**LDBPK_360800 (C3H1-type domain-containing protein), Leishmania donovani [E9BTD9]**

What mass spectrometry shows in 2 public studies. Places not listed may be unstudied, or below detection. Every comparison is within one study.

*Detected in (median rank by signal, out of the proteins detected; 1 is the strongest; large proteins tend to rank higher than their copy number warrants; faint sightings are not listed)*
cultured cells: rank 240 of 5800 (2 studies, 210 to 270)
axenic amastigotes: rank 830 of 2500 (1 study)

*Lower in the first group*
48 h spermidine starvation vs spermidine-supplemented 0 h — Leishmania donovani spermidine synthase deletion (del-spdsyn) promastigotes — 1.5× (n=3)